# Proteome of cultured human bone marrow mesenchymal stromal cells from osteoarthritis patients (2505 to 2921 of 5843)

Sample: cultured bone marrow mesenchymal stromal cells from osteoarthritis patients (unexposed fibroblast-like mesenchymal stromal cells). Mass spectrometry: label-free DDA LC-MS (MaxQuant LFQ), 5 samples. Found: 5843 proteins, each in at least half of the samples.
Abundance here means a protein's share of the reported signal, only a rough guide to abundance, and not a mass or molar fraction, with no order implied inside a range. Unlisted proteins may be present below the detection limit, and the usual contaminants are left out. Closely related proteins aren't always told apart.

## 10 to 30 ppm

| gene | protein |
| --- | --- |
| AAMDC | Mth938 domain-containing protein |
| AASDHPPT | L-aminoadipate-semialdehyde dehydrogenase-phosphopantetheinyl transferase |
| AASS | Alpha-aminoadipic semialdehyde synthase, mitochondrial |
| ABR | Active breakpoint cluster region-related protein |
| ACAD10 | Acyl-CoA dehydrogenase family member 10 |
| ACSF2 | Medium-chain acyl-CoA ligase ACSF2, mitochondrial |
| ACSL4 | Long-chain-fatty-acid--CoA ligase 4 |
| ACSS3 | Acyl-CoA synthetase short-chain family member 3, mitochondrial |
| ADO | 2-aminoethanethiol dioxygenase |
| ADPGK | ADP-dependent glucokinase |
| AHCTF1 | Protein ELYS |
| AKT1S1 | Proline-rich AKT1 substrate 1 |
| ALG1 | Chitobiosyldiphosphodolichol beta-mannosyltransferase |
| ALG2 | Alpha-1,3/1,6-mannosyltransferase ALG2 |
| ANK3 | Ankyrin-3 |
| ANKLE2 | Ankyrin repeat and LEM domain-containing protein 2 |
| ANO10 | Anoctamin-10 |
| ANO6 | Anoctamin-6 |
| ANP32E | Acidic leucine-rich nuclear phosphoprotein 32 family member E |
| ANTXR1 | Anthrax toxin receptor 1 |
| APP | Amyloid-beta precursor protein |
| ARAP1 | Arf-GAP with Rho-GAP domain, ANK repeat and PH domain-containing protein 1 |
| ARFGAP2 | ADP-ribosylation factor GTPase-activating protein 2 |
| ARFGEF1 | Brefeldin A-inhibited guanine nucleotide-exchange protein 1 |
| ARHGEF18 | Rho guanine nucleotide exchange factor 18 |
| ARMC8 | Armadillo repeat-containing protein 8 |
| ARMC9 | LisH domain-containing protein ARMC9 |
| ARMCX1 | Armadillo repeat-containing X-linked protein 1 |
| ARPC1A | Actin-related protein 2/3 complex subunit 1A |
| ARPP19 | cAMP-regulated phosphoprotein 19 |
| ATG5 | Autophagy protein 5 |
| ATL1 | Atlastin-1 |
| ATP5IF1 | ATPase inhibitor, mitochondrial |
| ATP5MJ | ATP synthase F(0) complex subunit j, mitochondrial |
| ATP5MK | ATP synthase F(0) complex subunit k, mitochondrial |
| ATP6AP2 | Renin receptor |
| ATP6V0C | V-type proton ATPase 16 kDa proteolipid subunit c |
| AVEN | Cell death regulator Aven |
| BABAM1 | BRISC and BRCA1-A complex member 1 |
| BCAS2 | Pre-mRNA-splicing factor SPF27 |
| BCKDHB | 2-oxoisovalerate dehydrogenase subunit beta, mitochondrial |
| BICD2 | Protein bicaudal D homolog 2 |
| BIRC6 | Dual E2 ubiquitin-conjugating enzyme/E3 ubiquitin-protein ligase BIRC6 |
| BLOC1S6 | Biogenesis of lysosome-related organelles complex 1 subunit 6 |
| BRIX1 | Ribosome biogenesis protein BRX1 homolog |
| BROX | BRO1 domain-containing protein BROX |
| BZW2 | eIF5-mimic protein 1 |
| C12orf57 | Protein C10 |
| CAMK1 | Calcium/calmodulin-dependent protein kinase type 1 |
| CARD19 | Caspase recruitment domain-containing protein 19 |
| CARHSP1 | Calcium-regulated heat-stable protein 1 |
| CARS2 | Probable cysteine--tRNA ligase, mitochondrial |
| CAV2 | Caveolin-2 |
| CBL | E3 ubiquitin-protein ligase CBL |
| CBLB | E3 ubiquitin-protein ligase CBL-B |
| CC2D1A | Coiled-coil and C2 domain-containing protein 1A |
| CCDC50 | Coiled-coil domain-containing protein 50 |
| CCZ1/CCZ1B | Vacuolar fusion protein CCZ1 homolog |
| CDC42EP3 | Cdc42 effector protein 3 |
| CDC42EP4 | Cdc42 effector protein 4 |
| CDH2 | Cadherin-2 |
| CDIPT | CDP-diacylglycerol--inositol 3-phosphatidyltransferase |
| CDK5 | Cyclin-dependent kinase 5 |
| CDO1 | Cysteine dioxygenase type 1 |
| CEMIP | Cell migration-inducing and hyaluronan-binding protein |
| CERS2 | Ceramide synthase 2 |
| CERT1 | Ceramide transfer protein |
| CETN2 | Centrin-2 |
| CHCHD6 | MICOS complex subunit MIC25 |
| CHMP1A | Charged multivesicular body protein 1a |
| CHMP2A | Charged multivesicular body protein 2a |
| CHMP3 | Charged multivesicular body protein 3 |
| CHMP6 | Charged multivesicular body protein 6 |
| CHPF | Chondroitin sulfate synthase 2 |
| CHTOP | Chromatin target of PRMT1 protein |
| CLASP2 | CLIP-associating protein 2 |
| CLCC1 | Chloride channel CLIC-like protein 1 |
| CLIP2 | CAP-Gly domain-containing linker protein 2 |
| CLPTM1L | Lipid scramblase CLPTM1L |
| CLPX | ATP-dependent clpX-like chaperone, mitochondrial |
| CMAS | N-acylneuraminate cytidylyltransferase |
| CNIH4 | Protein cornichon homolog 4 |
| CNOT2 | CCR4-NOT transcription complex subunit 2 |
| CNOT9 | CCR4-NOT transcription complex subunit 9 |
| CNRIP1 | CB1 cannabinoid receptor-interacting protein 1 |
| COA3 | Cytochrome c oxidase assembly factor 3 homolog, mitochondrial |
| COBLL1 | Cordon-bleu protein-like 1 |
| COG2 | Conserved oligomeric Golgi complex subunit 2 |
| COG6 | Conserved oligomeric Golgi complex subunit 6 |
| COMMD1 | COMM domain-containing protein 1 |
| COMMD4 | COMM domain-containing protein 4 |
| COMMD8 | COMM domain-containing protein 8 |
| COPS7B | COP9 signalosome complex subunit 7b |
| CORO7 | Coronin-7 |
| COX20 | Cytochrome c oxidase assembly protein COX20, mitochondrial |
| COX7C | Cytochrome c oxidase subunit 7C, mitochondrial |
| CRELD1 | Protein disulfide isomerase CRELD1 |
| CRELD2 | Protein disulfide isomerase CRELD2 |
| CYP20A1 | Cytochrome P450 20A1 |
| DAG1 | Dystroglycan 1 |
| DCTN6 | Dynactin subunit 6 |
| DDX47 | Probable ATP-dependent RNA helicase DDX47 |
| DENND10/DENND10P1 | DENN domain-containing protein 10 |
| DHCR7 | 7-dehydrocholesterol reductase |
| DHRS4/DHRS4L2 | Dehydrogenase/reductase SDR family member 4 |
| DHRS7B | Dehydrogenase/reductase SDR family member 7B |
| DHX8 | ATP-dependent RNA helicase DHX8 |
| DIP2B | Disco-interacting protein 2 homolog B |
| DMD | Dystrophin |
| DNAAF5 | Dynein axonemal assembly factor 5 |
| DOCK1 | Dedicator of cytokinesis protein 1 |
| DPP9 | Dipeptidyl peptidase 9 |
| DR1 | Protein Dr1 |
| DUSP3 | Dual specificity protein phosphatase 3 |
| DYNC2H1 | Cytoplasmic dynein 2 heavy chain 1 |
| DYNLT3 | Dynein light chain Tctex-type 3 |
| EFR3A | Protein EFR3 homolog A |
| EGFR | Epidermal growth factor receptor |
| EIF2D | Eukaryotic translation initiation factor 2D |
| EMC3 | ER membrane protein complex subunit 3 |
| EMC7 | Endoplasmic reticulum membrane protein complex subunit 7 |
| EML1 | Echinoderm microtubule-associated protein-like 1 |
| ENY2 | Transcription and mRNA export factor ENY2 |
| EPB41L1 | Band 4.1-like protein 1 |
| EPG5 | Ectopic P granules protein 5 homolog |
| EPPK1 | Epiplakin |
| ERI3 | ERI1 exoribonuclease 3 |
| ERLEC1 | Endoplasmic reticulum lectin 1 |
| FAM120C | Constitutive coactivator of PPAR-gamma-like protein 2 |
| FAS | Tumor necrosis factor receptor superfamily member 6 |
| FCHO2 | F-BAR domain only protein 2 |
| FIBP | Acidic fibroblast growth factor intracellular-binding protein |
| FILIP1L | Filamin A-interacting protein 1-like |
| FMR1 | Fragile X messenger ribonucleoprotein 1 |
| FN3KRP | Ketosamine-3-kinase |
| FRMD6 | FERM domain-containing protein 6 |
| FUCA1 | Tissue alpha-L-fucosidase |
| GABARAPL2 | Gamma-aminobutyric acid receptor-associated protein-like 2 |
| GAK | Cyclin-G-associated kinase |
| GALM | Galactose mutarotase |
| GATD1 | Glutamine amidotransferase-like class 1 domain-containing protein 1 |
| GCSH | Glycine cleavage system H protein, mitochondrial |
| GGCT | Gamma-glutamylcyclotransferase |
| GID8 | Glucose-induced degradation protein 8 homolog |
| GLTP | Glycolipid transfer protein |
| GON7 | EKC/KEOPS complex subunit GON7 |
| GPKOW | G-patch domain and KOW motifs-containing protein |
| GSDMD | Gasdermin-D |
| GSTZ1 | Maleylacetoacetate isomerase |
| HDHD2 | Haloacid dehalogenase-like hydrolase domain-containing protein 2 |
| HEATR5A | HEAT repeat-containing protein 5A |
| HEATR5B | HEAT repeat-containing protein 5B |
| HECTD3 | E3 ubiquitin-protein ligase HECTD3 |
| HGH1 | Protein HGH1 homolog |
| HMBS | Porphobilinogen deaminase |
| HSPBP1 | Hsp70-binding protein 1 |
| HTRA1 | Serine protease HTRA1 |
| HTT | Huntingtin |
| HYCC1 | Hyccin |
| IDH3G | Isocitrate dehydrogenase [NAD] subunit gamma, mitochondrial |
| IFI35 | Interferon-induced 35 kDa protein |
| IGFBP2 | Insulin-like growth factor-binding protein 2 |
| IGFBP3 | Insulin-like growth factor-binding protein 3 |
| IGFBP5 | Insulin-like growth factor-binding protein 5 |
| IMPDH1 | Inosine-5'-monophosphate dehydrogenase 1 |
| INPPL1 | Phosphatidylinositol 3,4,5-trisphosphate 5-phosphatase 2 |
| INTS7 | Integrator complex subunit 7 |
| IPO8 | Importin-8 |
| IRF2BP2 | Interferon regulatory factor 2-binding protein 2 |
| ITPRIPL2 | Inositol 1,4,5-trisphosphate receptor-interacting protein-like 2 |
| JPT1 | Jupiter microtubule associated homolog 1 |
| KIDINS220 | Kinase D-interacting substrate of 220 kDa |
| KIF2A | Kinesin-like protein KIF2A |
| KIFBP | KIF-binding protein |
| KIRREL1 | Kin of IRRE-like protein 1 |
| KNTC1 | Kinetochore-associated protein 1 |
| LAMTOR2 | Ragulator complex protein LAMTOR2 |
| LANCL2 | LanC-like protein 2 |
| LARP6 | La-related protein 6 |
| LAS1L | Ribosomal biogenesis protein LAS1L |
| LBH | Protein LBH |
| LCMT1 | Leucine carboxyl methyltransferase 1 |
| LRSAM1 | E3 ubiquitin-protein ligase LRSAM1 |
| LSM2 | U6 snRNA-associated Sm-like protein LSm2 |
| LSM3 | U6 snRNA-associated Sm-like protein LSm3 |
| LTN1 | E3 ubiquitin-protein ligase listerin |
| LUC7L3 | Luc7-like protein 3 |
| MACROD1 | ADP-ribose glycohydrolase MACROD1 |
| MAOB | Amine oxidase [flavin-containing] B |
| MAP4K5 | Mitogen-activated protein kinase kinase kinase kinase 5 |
| MAPKAPK2 | MAP kinase-activated protein kinase 2 |
| MARVELD1 | MARVEL domain-containing protein 1 |
| MCFD2 | Multiple coagulation factor deficiency protein 2 |
| MCRIP1 | Mapk-regulated corepressor-interacting protein 1 |
| MFAP2 | Microfibrillar-associated protein 2 |
| MGLL | Monoglyceride lipase |
| MIPEP | Mitochondrial intermediate peptidase |
| MMAA | Methylmalonic aciduria type A protein, mitochondrial |
| MMAB | Corrinoid adenosyltransferase MMAB |
| MOV10 | Helicase MOV-10 |
| MRPL10 | Large ribosomal subunit protein uL10m |
| MRPL15 | Large ribosomal subunit protein uL15m |
| MRPL38 | Large ribosomal subunit protein mL38 |
| MRPL43 | Large ribosomal subunit protein mL43 |
| MRPS18B | Small ribosomal subunit protein mS40 |
| MRPS22 | Small ribosomal subunit protein mS22 |
| MRPS23 | Small ribosomal subunit protein mS23 |
| MRPS34 | Small ribosomal subunit protein mS34 |
| MRPS35 | Small ribosomal subunit protein mS35 |
| MRPS5 | Small ribosomal subunit protein uS5m |
| MRPS6 | Small ribosomal subunit protein bS6m |
| MRPS7 | Small ribosomal subunit protein uS7m |
| MRPS9 | Small ribosomal subunit protein uS9m |
| MRRF | Ribosome-recycling factor, mitochondrial |
| MT-ATP8 | ATP synthase F(0) complex subunit 8 |
| MTA2 | Metastasis-associated protein MTA2 |
| MTX1 | Metaxin-1 |
| MYCBP | c-Myc-binding protein |
| NAA25 | N-alpha-acetyltransferase 25, NatB auxiliary subunit |
| NAA50 | N-alpha-acetyltransferase 50 |
| NADK2 | NAD kinase 2, mitochondrial |
| NAT10 | RNA cytidine acetyltransferase |
| NCK1 | SH2/SH3 adapter protein NCK1 |
| NDE1 | Nuclear distribution protein nudE homolog 1 |
| NDRG3 | Protein NDRG3 |
| NDUFA4L2 | NADH dehydrogenase [ubiquinone] 1 alpha subcomplex subunit 4-like 2 |
| NDUFA6 | NADH dehydrogenase [ubiquinone] 1 alpha subcomplex subunit 6 |
| NDUFB11 | NADH dehydrogenase [ubiquinone] 1 beta subcomplex subunit 11, mitochondrial |
| NDUFB4 | NADH dehydrogenase [ubiquinone] 1 beta subcomplex subunit 4 |
| NDUFB8 | NADH dehydrogenase [ubiquinone] 1 beta subcomplex subunit 8, mitochondrial |
| NDUFS4 | NADH dehydrogenase [ubiquinone] iron-sulfur protein 4, mitochondrial |
| NDUFS5 | NADH dehydrogenase [ubiquinone] iron-sulfur protein 5 |
| NECTIN2 | Nectin-2 |
| NFKB1 | Nuclear factor NF-kappa-B p105 subunit |
| NFS1 | Cysteine desulfurase |
| NFU1 | NFU1 iron-sulfur cluster scaffold homolog, mitochondrial |
| NHERF2 | Na(+)/H(+) exchange regulatory cofactor NHE-RF2 |
| NHP2 | H/ACA ribonucleoprotein complex subunit 2 |
| NIF3L1 | NIF3-like protein 1 |
| NOLC1 | Nucleolar and coiled-body phosphoprotein 1 |
| NOTCH3 | Neurogenic locus notch homolog protein 3 |
| NPR3 | Atrial natriuretic peptide receptor 3 |
| NR3C1 | Glucocorticoid receptor |
| NTM | Neurotrimin |
| NTPCR | Cancer-related nucleoside-triphosphatase |
| NUBP1 | Cytosolic Fe-S cluster assembly factor NUBP1 |
| NUDCD2 | NudC domain-containing protein 2 |
| NUDT1 | Oxidized purine nucleoside triphosphate hydrolase |
| NUDT16 | U8 snoRNA-decapping enzyme |
| NUP107 | Nuclear pore complex protein Nup107 |
| NUP160 | Nuclear pore complex protein Nup160 |
| NUP88 | Nuclear pore complex protein Nup88 |
| OS9 | Protein OS-9 |
| OSBPL5 | Oxysterol-binding protein-related protein 5 |
| OSBPL9 | Oxysterol-binding protein-related protein 9 |
| OSGEP | tRNA N6-adenosine threonylcarbamoyltransferase |
| OXR1 | Oxidation resistance protein 1 |
| PANK4 | 4'-phosphopantetheine phosphatase |
| PCCB | Propionyl-CoA carboxylase beta chain, mitochondrial |
| PDCD4 | Programmed cell death protein 4 |
| PDCL3 | Phosducin-like protein 3 |
| PDE5A | cGMP-specific 3',5'-cyclic phosphodiesterase |
| PDHX | Pyruvate dehydrogenase protein X component, mitochondrial |
| PDPR | Pyruvate dehydrogenase phosphatase regulatory subunit, mitochondrial |
| PDS5A | Sister chromatid cohesion protein PDS5 homolog A |
| PELO | Protein pelota homolog |
| PGM2L1 | Glucose 1,6-bisphosphate synthase |
| PHIP | PH-interacting protein |
| PI4K2A | Phosphatidylinositol 4-kinase type 2-alpha |
| PIGT | GPI-anchor transamidase component PIGT |
| PIK3R4 | Phosphoinositide 3-kinase regulatory subunit 4 |
| PIN4 | Peptidyl-prolyl cis-trans isomerase NIMA-interacting 4 |
| PIP4K2A | Phosphatidylinositol 5-phosphate 4-kinase type-2 alpha |
| PKN2 | Serine/threonine-protein kinase N2 |
| POLR1D | DNA-directed RNA polymerases I and III subunit RPAC2 |
| POLR2H | DNA-directed RNA polymerases I, II, and III subunit RPABC3 |
| PPID | Peptidyl-prolyl cis-trans isomerase D |
| PPIG | Peptidyl-prolyl cis-trans isomerase G |
| PPP1R21 | Protein phosphatase 1 regulatory subunit 21 |
| PPP2R5E | Serine/threonine-protein phosphatase 2A 56 kDa regulatory subunit epsilon isoform |
| PPP6R1 | Serine/threonine-protein phosphatase 6 regulatory subunit 1 |
| PRKD1 | Serine/threonine-protein kinase D1 |
| PRPF40A | Pre-mRNA-processing factor 40 homolog A |
| PRPSAP2 | Phosphoribosyl pyrophosphate synthase-associated protein 2 |
| PTK2 | Focal adhesion kinase 1 |
| PTK2B | Protein-tyrosine kinase 2-beta |
| PTPN1 | Tyrosine-protein phosphatase non-receptor type 1 |
| PTPRK | Receptor-type tyrosine-protein phosphatase kappa |
| PTPRM | Receptor-type tyrosine-protein phosphatase mu |
| PUM1 | Pumilio homolog 1 |
| PXK | PX domain-containing protein kinase-like protein |
| PYCARD | Apoptosis-associated speck-like protein containing a CARD |
| RAB12 | Ras-related protein Rab-12 |
| RAB32 | Ras-related protein Rab-32 |
| RAB3B | Ras-related protein Rab-3B |
| RAB5A | Ras-related protein Rab-5A |
| RAE1 | mRNA export factor RAE1 |
| RALA | Ras-related protein Ral-A |
| RANBP3 | Ran-binding protein 3 |
| RANBP9 | Ran-binding protein 9 |
| RAP1A | Ras-related protein Rap-1A |
| RAP2B | Ras-related protein Rap-2b |
| RAP2C | Ras-related protein Rap-2c |
| RAVER1 | Ribonucleoprotein PTB-binding 1 |
| RBBP9 | Serine hydrolase RBBP9 |
| RBFOX2 | RNA binding protein fox-1 homolog 2 |
| RBM15 | RNA-binding protein 15 |
| RBM8A | RNA-binding protein 8A |
| RHEB | GTP-binding protein Rheb |
| RHOC | Rho-related GTP-binding protein RhoC |
| RHOT1 | Mitochondrial Rho GTPase 1 |
| RHOT2 | Mitochondrial Rho GTPase 2 |
| RIDA | 2-iminobutanoate/2-iminopropanoate deaminase |
| RIMOC1 | RAB7A-interacting MON1-CCZ1 complex subunit 1 |
| RINT1 | RAD50-interacting protein 1 |
| RLIG1 | RNA ligase 1 |
| RMC1 | Regulator of MON1-CCZ1 complex |
| RPF2 | Ribosome production factor 2 homolog |
| RPRD1B | Regulation of nuclear pre-mRNA domain-containing protein 1B |
| RRS1 | Ribosome biogenesis regulatory protein homolog |
| RUSF1 | RUS family member 1 |
| SASH1 | SAM and SH3 domain-containing protein 1 |
| SBF1 | Myotubularin-related protein 5 |
| SCO1 | Protein SCO1 homolog, mitochondrial |
| SCRN3 | Secernin-3 |
| SCYL2 | SCY1-like protein 2 |
| SECISBP2L | Selenocysteine insertion sequence-binding protein 2-like |
| SELENOF | Selenoprotein F |
| SESTD1 | SEC14 domain and spectrin repeat-containing protein 1 |
| SGPL1 | Sphingosine-1-phosphate lyase 1 |
| SGTB | Small glutamine-rich tetratricopeptide repeat-containing protein beta |
| SH2B1 | SH2B adapter protein 1 |
| SH3GLB2 | Endophilin-B2 |
| SLC33A1 | Acetyl-coenzyme A transporter 1 |
| SLC38A2 | Sodium-coupled neutral amino acid symporter 2 |
| SLC7A1 | High affinity cationic amino acid transporter 1 |
| SLMAP | Sarcolemmal membrane-associated protein |
| SMAD4 | Mothers against decapentaplegic homolog 4 |
| SMPD1 | Sphingomyelin phosphodiesterase |
| SMTN | Smoothelin |
| SNAP29 | Synaptosomal-associated protein 29 |
| SNRNP40 | U5 small nuclear ribonucleoprotein 40 kDa protein |
| SNRPC | U1 small nuclear ribonucleoprotein C |
| SNW1 | SNW domain-containing protein 1 |
| SNX8 | Sorting nexin-8 |
| SPPL2A | Signal peptide peptidase-like 2A |
| SRA1 | Steroid receptor RNA activator 1 |
| SRP19 | Signal recognition particle 19 kDa protein |
| SRSF5 | Serine/arginine-rich splicing factor 5 |
| SRXN1 | Sulfiredoxin-1 |
| SSH3 | Protein phosphatase Slingshot homolog 3 |
| STAMBP | STAM-binding protein |
| STK3 | Serine/threonine-protein kinase 3 |
| STK38L | Serine/threonine-protein kinase 38-like |
| STRN4 | Striatin-4 |
| STX5 | Syntaxin-5 |
| SULT1A1/SULT1A2 | Sulfotransferase 1A1 |
| SUPV3L1 | ATP-dependent RNA helicase SUPV3L1, mitochondrial |
| SYAP1 | Synapse-associated protein 1 |
| SYVN1 | E3 ubiquitin-protein ligase synoviolin |
| TACC1 | Transforming acidic coiled-coil-containing protein 1 |
| TAPBP | Tapasin |
| TBC1D10B | TBC1 domain family member 10B |
| TBC1D17 | TBC1 domain family member 17 |
| TBC1D23 | TBC1 domain family member 23 |
| TBC1D5 | TBC1 domain family member 5 |
| TCP11L1 | T-complex protein 11-like protein 1 |
| TELO2 | Telomere length regulation protein TEL2 homolog |
| TEX2 | Testis-expressed protein 2 |
| THUMPD3 | tRNA (guanine(6)-N(2))-methyltransferase THUMP3 |
| THYN1 | Thymocyte nuclear protein 1 |
| TIMP3 | Metalloproteinase inhibitor 3 |
| TJP2 | Tight junction protein 2 |
| TMEM258 | Dolichyl-diphosphooligosaccharide--protein glycosyltransferase subunit TMEM258 |
| TMEM30A | Cell cycle control protein 50A |
| TMEM87A | Transmembrane protein 87A |
| TMF1 | TATA element modulatory factor |
| TMX4 | Thioredoxin-related transmembrane protein 4 |
| TNFAIP8 | Tumor necrosis factor alpha-induced protein 8 |
| TOMM20 | Mitochondrial import receptor subunit TOM20 homolog |
| TOMM34 | Mitochondrial import receptor subunit TOM34 |
| TOMM6 | Mitochondrial import receptor subunit TOM6 homolog |
| TOMM7 | Mitochondrial import receptor subunit TOM7 homolog |
| TOP3B | DNA topoisomerase 3-beta-1 |
| TOR1B | Torsin-1B |
| TRADD | Tumor necrosis factor receptor type 1-associated DEATH domain protein |
| TRAM1 | Translocating chain-associated membrane protein 1 |
| TRAPPC3 | Trafficking protein particle complex subunit 3 |
| TRIP4 | Activating signal cointegrator 1 |
| TRMT112 | Multifunctional methyltransferase subunit TRM112-like protein |
| TRNT1 | CCA tRNA nucleotidyltransferase 1, mitochondrial |
| TSFM | Elongation factor Ts, mitochondrial |
| TXN2 | Thioredoxin, mitochondrial |
| UBA7 | Ubiquitin-like modifier-activating enzyme 7 |
| UBE2R2 | Ubiquitin-conjugating enzyme E2 R2 |
| UBE2V2 | Ubiquitin-conjugating enzyme E2 variant 2 |
| UBE3A | Ubiquitin-protein ligase E3A |
| UBQLN2 | Ubiquilin-2 |
| UBR1 | E3 ubiquitin-protein ligase UBR1 |
| UGGT2 | UDP-glucose:glycoprotein glucosyltransferase 2 |
| UQCRH | Cytochrome b-c1 complex subunit 6, mitochondrial |
| USP48 | Ubiquitin carboxyl-terminal hydrolase 48 |
| VAMP5 | Vesicle-associated membrane protein 5 |
| VPS26C | Vacuolar protein sorting-associated protein 26C |
| VPS33B | Vacuolar protein sorting-associated protein 33B |
| VPS36 | Vacuolar protein-sorting-associated protein 36 |
| VPS50 | Syndetin |
| WASF2 | Actin-binding protein WASF2 |
| WDR82 | WD repeat-containing protein 82 |
| WFS1 | Wolframin |
| YME1L1 | ATP-dependent zinc metalloprotease YME1L1 |
| YTHDF2 | YTH domain-containing family protein 2 |
| YTHDF3 | YTH domain-containing family protein 3 |
| ZC3H15 | Zinc finger CCCH domain-containing protein 15 |
| ZFPL1 | Zinc finger protein-like 1 |
| ZNF326 | DBIRD complex subunit ZNF326 |
| ZPR1 | Zinc finger protein ZPR1 |